## Phosphatidylinositol species in mouse NIH-3T3 fibroblasts after 6 hours of TNFα versus vehicle

Mouse NIH-3T3 fibroblasts were treated for 6 hours with the death-receptor ligand TNFα or with DMSO vehicle, and their phosphatidylinositol (PI) molecular species were measured by targeted LC-MS/MS. The study examines how the balance of monounsaturated and polyunsaturated PI species, in particular the stearoyl-CoA desaturase 1 product PI(18:1/18:1), shifts during the early stress response.

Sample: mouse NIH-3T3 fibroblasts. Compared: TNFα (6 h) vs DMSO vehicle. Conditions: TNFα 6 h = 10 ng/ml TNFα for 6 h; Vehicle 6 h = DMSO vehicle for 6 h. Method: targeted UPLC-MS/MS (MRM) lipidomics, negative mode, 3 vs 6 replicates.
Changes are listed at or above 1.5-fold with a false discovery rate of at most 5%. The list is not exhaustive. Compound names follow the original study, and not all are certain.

Of 12 compounds tested, 2 were higher and none lower in “TNFα 6 h” than in “Vehicle 6 h”.

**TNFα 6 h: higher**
  PI 16:1_18:1 — 1.8x, 3/3 agree
  PI 18:1_18:1 — 1.7x, 3/3 agree

PI 16:1_18:1 and PI 18:1_18:1, which rise, carry only palmitoleoyl and oleoyl chains, the products of stearoyl-CoA desaturase activity. A similar early shift appears with thapsigargin and valinomycin, so it is not specific to TNF signalling. Values are shares of the measured PI pool, so rises partly mirror losses elsewhere.